CELE_F36A2.12 Thymosin beta, Caenorhabditis elegans

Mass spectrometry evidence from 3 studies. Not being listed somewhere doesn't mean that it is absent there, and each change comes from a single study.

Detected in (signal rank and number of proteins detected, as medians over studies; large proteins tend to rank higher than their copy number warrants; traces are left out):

* whole animal — #2600 of 4300 (1 study)
* young adult — #3600 of 5400 (1 study)

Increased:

* whole adult C. elegans worms | day 15 vs day 1 of adulthood, wild type | 2.8x (n=4)

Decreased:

* 1-day-old adult Caenorhabditis elegans sek-1 mutant worms | cisplatin (300 ug/ml, 6 h) vs untreated, in sek-1 mutants | 4.4x (n=4)